== Cricetulus griseus Serpinb1, Leukocyte elastase inhibitor ==

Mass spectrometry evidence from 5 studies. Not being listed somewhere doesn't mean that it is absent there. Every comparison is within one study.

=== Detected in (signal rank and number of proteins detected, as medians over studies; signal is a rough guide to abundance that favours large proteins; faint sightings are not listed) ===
- CHO-K1 cells  rank 330 of 3700 (4 studies, 140 to 1200)
- CHO-K1GS cells  rank 1400 of 4700 (1 study)

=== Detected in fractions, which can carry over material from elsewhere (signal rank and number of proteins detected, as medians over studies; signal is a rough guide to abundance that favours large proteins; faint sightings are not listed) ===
- CHO cells, culture medium  rank 350 of 1400 (1 study)